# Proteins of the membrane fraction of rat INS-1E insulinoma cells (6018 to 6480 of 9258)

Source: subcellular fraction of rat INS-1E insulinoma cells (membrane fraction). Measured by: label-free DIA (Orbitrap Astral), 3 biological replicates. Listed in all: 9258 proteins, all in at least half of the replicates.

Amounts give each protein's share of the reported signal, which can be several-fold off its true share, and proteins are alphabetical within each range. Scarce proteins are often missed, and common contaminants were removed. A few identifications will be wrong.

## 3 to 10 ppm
gene_name	description
Aars1	Alanine--tRNA ligase, cytoplasmic
Abca8	ATP binding cassette subfamily A member 8
Abhd2	Monoacylglycerol lipase ABHD2
Ablim2	Actin binding LIM protein family, member 2
Abr	Active breakpoint cluster region-related protein
Acad11	Acyl-CoA dehydrogenase family member 11
Acyp1	acylphosphatase
Adam23	ADAM metallopeptidase domain 23
Adam9	ADAM metallopeptidase domain 9
Adi1	Acireductone dioxygenase
Adnp2	ADNP homeobox 2
Adsl	Adenylosuccinate lyase
Afg1l	AFG1-like ATPase
Akap8l	A-kinase anchoring protein 8 like
Alms1	ALMS1, centrosome and basal body associated protein
Amz2	Archaemetzincin-2
Angel2	Angel homolog 2
Ankrd28	Ankyrin repeat domain 28
Ap3m2	AP-3 complex subunit mu-2
Ap4m1	AP-4 complex subunit mu-1
Apba1	Amyloid-beta A4 precursor protein-binding family A member 1
Aplf	Aprataxin and PNK-like factor
Aprt	Adenine phosphoribosyltransferase
Arap1	Arf-GAP with Rho-GAP domain, ANK repeat and PH domain-containing protein 1
Arap2	Arf-GAP with Rho-GAP domain, ANK repeat and PH domain-containing protein 2
Arhgap11a	Rho GTPase-activating protein 11A
Arhgap35	Rho GTPase-activating protein 35
Arhgef1	Rho guanine nucleotide exchange factor 1
Arid4a	AT-rich interactive domain-containing protein 4A
Arih1	RBR-type E3 ubiquitin transferase
Arl5a	ADP-ribosylation factor-like protein 5A
Arv1	Protein ARV
Atad2	ATPase family AAA domain-containing protein 2
Ate1	Arginyl-tRNA--protein transferase 1
Atg4c	Cysteine protease
Atg9a	Autophagy-related protein 9A
Atic	Bifunctional purine biosynthesis protein ATIC
Atox1	Copper transport protein ATOX1
Aven	Apoptosis and caspase activation inhibitor
B3galt4	Hexosyltransferase
B4galt6	Beta-1,4-galactosyltransferase 6
Banp	Protein BANP
Baz2a	Bromodomain adjacent to zinc finger domain protein 2B
Bclaf3	BCLAF1 and THRAP3 family member 3
Bend3	BEN domain containing 3
Bhlhe40	Basic helix-loop-helix family, member e40
Bicc1	BicC family RNA binding protein 1
Bloc1s2	Biogenesis of lysosome-related organelles complex-1 subunit 2
Bloc1s4	Biogenesis of lysosomal organelles complex 1 subunit 4
Borcs8	BLOC-1 related complex subunit 8
Braf	non-specific serine/threonine protein kinase
Brap	BRCA1-associated protein
Brip1	DNA 5'-3' helicase
Brpf3	Bromodomain and PHD finger containing, 3
Brsk2	BR serine/threonine kinase 2
Bud13	BUD13 homolog
Ca5b	Carbonic anhydrase 5B, mitochondrial
Ca8	Carbonic anhydrase-related protein
Capn7	Calpain-7
Carnmt1	Carnosine N-methyltransferase
Casp8ap2	CASP8-associated protein 2
Cast	Calpastatin
Cbarp	CACN subunit beta associated regulatory protein
Cbfa2t2	CBFA2/RUNX1 partner transcriptional co-repressor 2
Ccdc88a	Coiled coil domain containing 88A
Ccdc97	Coiled-coil domain containing 97
Ccser2	Coiled-coil serine-rich protein 2
Cdk17	Cyclin-dependent kinase 17
Cdk5rap2	CDK5 regulatory subunit-associated protein 2
Cdkn2aipnl	CDKN2AIP N-terminal-like protein
Cdr2l	Cerebellar degeneration-related protein 2-like
Cebpb	CCAAT/enhancer-binding protein beta
Celf6	CUGBP, Elav-like family member 6
Cep44	Centrosomal protein of 44 kDa
Chd5	Chromodomain-helicase-DNA-binding protein 5
Chmp1b2	Charged multivesicular body protein 1B2
Chst1	Carbohydrate sulfotransferase 1
Chtf8	Chromosome transmission fidelity protein 8 homolog
Clcn6	Chloride channel protein
Clic4	Chloride intracellular channel protein
Cnih2	Protein cornichon homolog 2
Col1a2	Collagen alpha-2(I) chain
Cops7b	COP9 signalosome subunit 7B
Cops8	COP9 signalosome complex subunit 8
Cox18	Cytochrome c oxidase assembly factor COX18
Cracdl	CRACD like
Crbn	Protein cereblon
Creb3	cAMP responsive element binding protein 3
Crkl	Crk-like protein
Crlf1	Cytokine receptor-like factor 1
Crls1	cardiolipin synthase (CMP-forming)
Csrp1	Cysteine and glycine-rich protein 1
Ctdsp1	protein-serine/threonine phosphatase
Ctnnal1	Alpha-catulin
Ctsc	Dipeptidyl peptidase 1
Ctso	Cathepsin O
Cttnbp2nl	CTTNBP2 N-terminal like
Cwc27	Spliceosome-associated protein CWC27 homolog
Cxxc4	CXXC-type zinc finger protein 4
Dab2ip	DAB2 interacting protein
Dap	Death-associated protein 1
Dcaf6	DDB1- and CUL4-associated factor 6
Dcp2	Decapping mRNA 2
Dcps	m7GpppX diphosphatase
Dcun1d1	DCN1-like protein
Ddah2	Putative hydrolase DDAH2
Dennd1a	DENN domain containing 1A
Dennd6a	DENN domain containing 6A
Depdc5	GATOR1 complex protein DEPDC5
Dgki	Diacylglycerol kinase iota
Dlg5	Disks large homolog 5
Dll1	Delta-like protein 1
Dolpp1	Dolichyldiphosphatase
Dpp9	dipeptidyl-peptidase IV
Edrf1	Erythroid differentiation regulatory factor 1
Eef2k	Eukaryotic elongation factor 2 kinase
Efcab7	EF-hand calcium binding domain 7
Ehd3	EH domain-containing protein 3
Elmo2	Engulfment and cell motility 2
Elp4	Elongator complex protein 4
Elp5	Elongator complex protein 5
ENSRNOG00000065389	Family with sequence similarity 186 member A
Entpd4	Ectonucleoside triphosphate diphosphohydrolase 4
Entr1	Endosome-associated-trafficking regulator 1
Erh	Enhancer of rudimentary homolog
Esd	S-formylglutathione hydrolase
Etnk1	ethanolamine kinase
Etv6	ETS variant transcription factor 6
Fam114a1	Family with sequence similarity 114, member A1
Fam118b	Protein FAM118B
Fam241a	Family with sequence similarity 241 member A
Fanca	FA complementation group A
Fcf1	Fcf1 rRNA-processing protein
Fer	Tyrosine-protein kinase Fer
Fgd6	FYVE, RhoGEF and PH domain containing 6
Fhip1b	FHF complex subunit HOOK-interacting protein 1B
Fhip2a	FHF complex subunit HOOK interacting protein 2A
Fhl2	Four and a half LIM domains protein 2
Flot1	Flotillin-1
Flvcr1	Choline/ethanolamine transporter FLVCR1
Foxo1	Forkhead box protein O1
Fzr1	Fizzy and cell division cycle 20 related 1
Gabpb1	GA binding protein transcription factor subunit beta 1
Gabpb2	GA binding protein transcription factor subunit beta 2
Galnt18	Polypeptide N-acetylgalactosaminyltransferase
Galnt3	Polypeptide N-acetylgalactosaminyltransferase
Gapvd1	GTPase activating protein and VPS9 domains 1
Gas2l3	Growth arrest-specific 2 like 3
GIN1	Gypsy retrotransposon integrase-like protein 1
Gjd2	Gap junction delta-2 protein
Glce	heparosan-N-sulfate-glucuronate 5-epimerase
Glyctk	Glycerate kinase
Gmcl1	Germ cell-less 1, spermatogenesis associated
Gnl1	Guanine nucleotide-binding protein-like 1
Gnpda2	Glucosamine-6-phosphate deaminase 2
Golga4	Golgin A4
Got1	Aspartate aminotransferase, cytoplasmic
Gpbp1	Vasculin
Gria2	Glutamate receptor 2
Gsdme	Gasdermin E
Gstm4	Glutathione S-transferase Mu 4
Hace1	E3 ubiquitin-protein ligase HACE1
Hddc2	5'-deoxynucleotidase HDDC2
Heg1	Heart development protein with EGF-like domains 1
Hgsnat	Heparan-alpha-glucosaminide N-acetyltransferase
Hipk3	Homeodomain-interacting protein kinase 3
Hivep1	HIVEP zinc finger 1
Hmces	Abasic site processing protein HMCES
Hook1	Hook microtubule-tethering protein 1
Hsf1	Heat shock transcription factor 1
Htt	Huntingtin
Hypk	Huntingtin interacting protein K
Ift57	Intraflagellar transport protein 57 homolog
Ift88	Intraflagellar transport 88
Igbp1	Immunoglobulin-binding protein 1
Il1rap	Interleukin-1 receptor accessory protein
Ino80c	INO80 complex subunit C
Inpp5f	Inositol polyphosphate-5-phosphatase F
Ipo4	Importin 4
Ipo8	Importin 8
Ipo9	Importin 9
Iqcb1	IQ calmodulin-binding motif-containing protein 1
Iqce	IQ motif containing E
Itfg2	Integrin alpha FG-GAP repeat containing 2
Itga6	Integrin subunit alpha 6
Itgb3bp	Centromere protein R
Itpkb	Inositol-trisphosphate 3-kinase B
Itpr2	Inositol 1,4,5-trisphosphate receptor
Ivns1abp	Influenza virus NS1A binding protein
Jpt2	Jupiter microtubule associated homolog 2
Kank1	KN motif and ankyrin repeat domains 1
Kcnd1	A-type voltage-gated potassium channel KCND1
Kcnj6	G protein-activated inward rectifier potassium channel 2
Kctd1	Potassium channel tetramerization domain containing 1
Kctd5	BTB/POZ domain-containing protein KCTD5
Kdm6b	Lysine-specific demethylase 6B
Khdc4	KH homology domain-containing protein 4
Kif3a	Kinesin-like protein
Kif3b	Kinesin-like protein
Kifap3	Kinesin-associated protein 3
Klc4	Kinesin light chain 4
Klhl7	Kelch-like protein 7
Krt7	Keratin, type II cytoskeletal 7
Lamc1	Laminin subunit gamma-1
Lats1	non-specific serine/threonine protein kinase
Lcor	Ligand dependent nuclear receptor corepressor
Lgr4	Leucine-rich repeat-containing G-protein coupled receptor 4
Lin37	Lin-37 DREAM MuvB core complex component
Lipe	Hormone-sensitive lipase
LOC120101528	Spermidine synthase
Lpin1	phosphatidate phosphatase
Lratd2	LRAT domain containing 2
Lrrc1	Leucine-rich repeat-containing protein 1
Lrrc40	Leucine rich repeat containing 40
Lrrc57	Leucine-rich repeat-containing protein 57
Lsm10	U7 snRNA-associated Sm-like protein LSm10
Ly6h	DNA topoisomerase I mitochondrial
Map2k2	Dual specificity mitogen-activated protein kinase kinase 2
Map3k12	Mitogen-activated protein kinase kinase kinase 12
Map3k20	Mitogen-activated protein kinase kinase kinase 20
Map9	Microtubule-associated protein 9
Mapk8ip1	C-Jun-amino-terminal kinase-interacting protein 1
Mapk8ip2	C-Jun-amino-terminal kinase-interacting protein 2
Mapk9	Mitogen-activated protein kinase 9
Marveld2	MARVEL domain containing 2
Masp2	MBL associated serine protease 2
Mbtps1	Membrane-bound transcription factor site-1 protease
Mcm9	DNA helicase MCM9
Mecom	MDS1 and EVI1 complex locus
Med7	Mediator of RNA polymerase II transcription subunit 7
Med8	Mediator of RNA polymerase II transcription subunit 8
Mkln1	Muskelin
Mlxip	MLX interacting protein
Mmd	Monocyte to macrophage differentiation-associated
Mmp15	Matrix metallopeptidase 15
Mpg	DNA-3-methyladenine glycosylase II
Msl2	MSL complex subunit 2
Mtmr7	Myotubularin related protein 7
Mtrfr	Mitochondrial translation release factor in rescue
Mvd	Diphosphomevalonate decarboxylase
Mybl2	MYB proto-oncogene like 2
Myo5a	Myosin VA
Myo5b	Unconventional myosin-Vb
Myo7b	Unconventional myosin-VIIb
Myt1l	Myelin transcription factor 1-like protein
Nampt	Nicotinamide phosphoribosyltransferase
Ncdn	Neurochondrin
Ncoa1	Nuclear receptor coactivator
Ncoa2	Nuclear receptor coactivator
Ndc80	Kinetochore protein NDC80
Ndel1	Nuclear distribution protein nudE-like 1
Ndufb2	NADH dehydrogenase [ubiquinone] 1 beta subcomplex subunit 2, mitochondrial
Nedd4	E3 ubiquitin-protein ligase
Neil1	DNA-(apurinic or apyrimidinic site) lyase
Neurod1	Neurogenic differentiation factor 1
Nfia	Nuclear factor 1
Nfkb1	Nuclear factor NF-kappa-B p105 subunit
Nif3l1	NIF3-like protein 1
Ninj1	Ninjurin-1
Nktr	peptidylprolyl isomerase
Nlrp1a	NACHT, LRR and PYD domains-containing protein 1a allele 1
Nmi	N-myc (and STAT) interactor
Nmnat1	Nicotinamide-nucleotide adenylyltransferase
Nob1	RNA-binding protein NOB1
Nosip	Nitric oxide synthase-interacting protein
Nrdc	Nardilysin
Nt5c2	Cytosolic purine 5'-nucleotidase
Nufip1	FMR1-interacting protein NUFIP1
Oard1	O-acyl-ADP-ribose deacylase 1
Oga	Protein O-GlcNAcase
Osbpl6	Oxysterol-binding protein
Ostm1	Osteoclastogenesis associated transmembrane protein 1
Otud7a	ubiquitinyl hydrolase 1
Oxsr1	Serine/threonine-protein kinase OSR1
Oxtr	Oxytocin receptor
Pacsin3	Protein kinase C and casein kinase substrate in neurons 3
Pak1	Serine/threonine-protein kinase PAK 1
Pakap	Paralemmin A kinase anchor protein
Palld	Palladin
Pcmtd1	Protein-L-isoaspartate O-methyltransferase domain-containing protein 1
Pdcd5	Programmed cell death protein 5
Pdxk	Pyridoxal kinase
Pdzrn4	PDZ domain containing RING finger 4
Pet100	PET100 cytochrome c oxidase chaperone
Pex2	Peroxisome biogenesis factor 2
Pfas	Phosphoribosylformylglycinamidine synthase
Pgd	6-phosphogluconate dehydrogenase, decarboxylating
Pgls	6-phosphogluconolactonase
Pgp	Glycerol-3-phosphate phosphatase
Phf1	PHD finger protein 1
Phf20	PHD finger protein 20
Phrf1	PHD and RING finger domain-containing protein 1
Phtf1	Protein PHTF1
Pigb	Mannosyltransferase
Pja1	RING-type E3 ubiquitin transferase
Pkmyt1	Membrane-associated tyrosine- and threonine-specific cdc2-inhibitory kinase
Pkn2	Serine/threonine-protein kinase N2
Pla2g7	Platelet-activating factor acetylhydrolase
Plekhg3	Pleckstrin homology and RhoGEF domain containing G3
Polg	DNA polymerase subunit gamma-1
Polr2j	RNA polymerase II subunit J
Polr3f	DNA-directed RNA polymerase III subunit RPC6
Polrmt	DNA-directed RNA polymerase
Ppme1	Protein phosphatase methylesterase 1
Ppp1r13b	Protein phosphatase 1, regulatory subunit 13B
Ppp1r15b	Protein phosphatase 1, regulatory subunit 15B
Prdm2	PR domain zinc finger protein 2
Prdx6	Peroxiredoxin-6
Prep	Prolyl endopeptidase
Prkcd	Protein kinase C delta type
Prkci	Protein kinase C iota type
Prlr	Prolactin receptor
Prpf39	Pre-mRNA-processing factor 39
Psme1	Proteasome activator complex subunit 1
Psme2	Proteasome activator complex subunit 2
Psmg1	Proteasome assembly chaperone 1
Psmg3	Proteasome assembly chaperone 3
Psrc1	Proline/serine-rich coiled-coil protein 1
Ptpn11	Tyrosine-protein phosphatase non-receptor type 11
Rab3ip	Rab-3A-interacting protein
Rad9a	Cell cycle checkpoint control protein
Raf1	RAF proto-oncogene serine/threonine-protein kinase
Ralbp1	RalA-binding protein 1
Rap2a	Ras-related protein Rap-2
Rapgef6	Rap guanine nucleotide exchange factor 6
Rassf5	Ras association domain-containing protein 5
Rbis	Ribosomal biogenesis factor
Rbl2	Retinoblastoma-like protein 2
Rbm45	RNA-binding protein 45
Rbx1	cullin-RING-type E3 NEDD8 transferase
Rela	Transcription factor p65
Rem2	GTP-binding protein REM 2
Resf1	Retroelement silencing factor 1
Rida	2-iminobutanoate/2-iminopropanoate deaminase
Rimbp2	RIMS binding protein 2
Rimbp3	RIMS binding protein 3
Rmp24	UPF0711 protein C18orf21 homolog
Rnf123	E3 ubiquitin-protein ligase RNF123
Rnf214	Ring finger protein 214
Rnft1	E3 ubiquitin-protein ligase RNFT1
Rnpc3	RNA-binding region-containing protein 3
Rock2	Rho-associated protein kinase 2
Rps6ka1	Ribosomal protein S6 kinase
Rps6kc1	Ribosomal protein S6 kinase delta-1
Rsu1	Ras suppressor protein 1
Rtel1	Regulator of telomere elongation helicase 1
Rtn4rl1	Reticulon 4 receptor-like 1
Satb1	DNA-binding protein SATB
Saysd1	SAYSVFN motif domain containing 1
Scml2	Scm polycomb group protein like 2
Scn3b	Sodium channel regulatory subunit beta-3
Serf2	Small EDRK-rich factor 2
Setd5	SET domain containing 5
Sft2d3	Vesicle transport protein
Sh3pxd2a	SH3 and PX domains 2A
Shcbp1	SHC SH2 domain-binding protein 1
Shroom3	Shroom family member 3
Sike1	Suppressor of IKBKE 1
Slc10a7	Sodium/bile acid cotransporter 7
Slc12a6	Solute carrier family 12, member 6
Slc16a1	Monocarboxylate transporter 1
Slc17a5	Sialin
Slc50a1	Sugar transporter SWEET1
Slc7a8	Large neutral amino acids transporter small subunit 2
Smad1	Mothers against decapentaplegic homolog
Snph	Syntaphilin
Snx16	Sorting nexin-16
Sorbs1	Sorbin and SH3 domain containing 1
Spen	Spen family transcriptional repressor
Sptbn2	Spectrin beta chain, non-erythrocytic 2
Srcin1	SRC kinase signaling inhibitor 1
Ssx2ip	Afadin- and alpha-actinin-binding protein
St7	Suppressor of tumorigenicity 7 protein
Stat5a	Signal transducer and activator of transcription
Stbd1	Starch-binding domain-containing protein 1
Steep1	STING ER exit protein
Stk10	non-specific serine/threonine protein kinase
Stk16	Serine/threonine-protein kinase 16
Synrg	Synergin gamma
Syt2	Synaptotagmin-2
Taf11	Transcription initiation factor TFIID subunit 11
Tanc1	Protein TANC2
Tarbp2	RISC-loading complex subunit TARBP2
Tax1bp1	Tax1-binding protein 1 homolog
Tbc1d10a	TBC1 domain family, member 10a
Tbc1d19	TBC1 domain family, member 19
Tbc1d8	TBC1 domain family, member 8
Tbrg1	Transforming growth factor beta regulator 1
Tcaf1	TRPM8 channel-associated factor 1
Tfb2m	Dimethyladenosine transferase 2, mitochondrial
Tgfbr1	TGF-beta receptor type-1
Thap12	THAP domain containing 12
Tia1	TIA1 cytotoxic granule-associated RNA binding protein
Timm10b	Mitochondrial import inner membrane translocase subunit Tim10 B
Timm8b	Mitochondrial import inner membrane translocase subunit Tim8 B
Tle4	TLE family member 4, transcriptional corepressor
Tlk2	Tousled-like kinase 2
Tm6sf2	Transmembrane 6 superfamily member 2
Tmem215	Transmembrane protein 215
Tmem242	Transmembrane protein 242
Tmem35b	Transmembrane protein 35B
Tmem67	Meckelin
Tmub2	Transmembrane and ubiquitin-like domain-containing protein 2
Tnk2	Activated CDC42 kinase 1
Tp53rkb	non-specific serine/threonine protein kinase
Tprkb	EKC/KEOPS complex subunit TPRKB
Traf6	TNF receptor-associated factor 6
Traf7	TNF receptor associated factor 7
Trmt10a	tRNA methyltransferase 10 homolog A
Troap	Trophinin associated protein
Tsen54	tRNA splicing endonuclease subunit 54
Tspyl4	TSPY-like 4
Ttc39b	Tetratricopeptide repeat protein 39B
Ttc8	Tetratricopeptide repeat domain 8
Ttc9c	Tetratricopeptide repeat protein 9C
Tti1	TELO2-interacting protein 1 homolog
Twsg1	Twisted gastrulation BMP signaling modulator 1
Tysnd1	Peroxisomal leader peptide-processing protease
Uba3	NEDD8-activating enzyme E1 catalytic subunit
Ube2k	Ubiquitin-conjugating enzyme E2 K
Ube2o	(E3-independent) E2 ubiquitin-conjugating enzyme
Ube2q1	E2 ubiquitin-conjugating enzyme
Ube2s	Ubiquitin-conjugating enzyme E2 S
Ube2z	Ubiquitin-conjugating enzyme E2 Z
Ubl7	Ubiquitin-like 7
Ubxn1	UBX domain-containing protein 1
Ugp2	UTP--glucose-1-phosphate uridylyltransferase
Usp12	Ubiquitin carboxyl-terminal hydrolase 12
Usp32	ubiquitinyl hydrolase 1
Usp6nl	USP6 N-terminal-like protein
Utp4	U3 small nucleolar RNA-associated protein 4 homolog
Vcl	Vinculin
Vipas39	Spermatogenesis-defective protein 39 homolog
Vps25	Vacuolar protein-sorting-associated protein 25
Vps33b	Vacuolar protein sorting-associated protein 33B
Vps4a	Vacuolar protein sorting-associated protein 4A
Vps4b	vesicle-fusing ATPase
Wasl	Actin nucleation-promoting factor WASL
Wdfy2	WD repeat and FYVE domain containing 2
Wdr13	WD repeat domain 13
Wdr4	WD repeat domain 4
Wdr89	WD repeat-containing protein 89
Wtap	Pre-mRNA-splicing regulator WTAP
Xpr1	Solute carrier family 53 member 1
Yju2	Splicing factor YJU2
Zbtb21	Zinc finger and BTB domain containing 21
Zbtb41	Zinc finger and BTB domain containing 41
Zbtb45	Zinc finger and BTB domain containing 45
Zbtb7b	Zinc finger and BTB domain-containing protein 7B
Zc3h3	Zinc finger CCCH type containing 3
Zdhhc14	Palmitoyltransferase
Zfp212	Zinc finger protein 212
Zfp330	Zinc finger protein 330
Zfp62	Zinc finger protein 62
Zfp637	Zinc finger protein 637
Zfp764	Zinc finger protein 764
Zfp869	Zinc finger protein 869
Zfp92	ZFP92 zinc finger protein
Zfp950l4	Zinc finger protein 950 like 4
Zfpm2	Zinc finger protein ZFPM2
Zfyve26	Zinc finger FYVE domain-containing protein 26
Zmat3	Zinc finger matrin-type protein 3
Zswim1	Zinc finger, SWIM-type containing 1